**Vitis vinifera V-type proton ATPase subunit a (VIT_03s0038g00290)**

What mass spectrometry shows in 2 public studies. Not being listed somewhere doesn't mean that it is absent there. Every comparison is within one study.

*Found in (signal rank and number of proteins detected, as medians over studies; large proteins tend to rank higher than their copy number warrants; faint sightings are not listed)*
• leaf (Vitis vinifera with Grapevine red blotch virus)	rank 1100 of 3000 (1 study)
• berry skin	rank 670 of 1000 (1 study)
• leaf	rank 1200 of 2900 (1 study)
• young leaf (Vitis vinifera with Grapevine red blotch virus)	rank 1200 of 2400 (1 study)
• leaf petiole (Vitis vinifera with Grapevine red blotch virus)	rank 1500 of 4000 (1 study)
• young leaf	rank 1400 of 2400 (1 study)
• leaf petiole	rank 2000 of 3900 (1 study)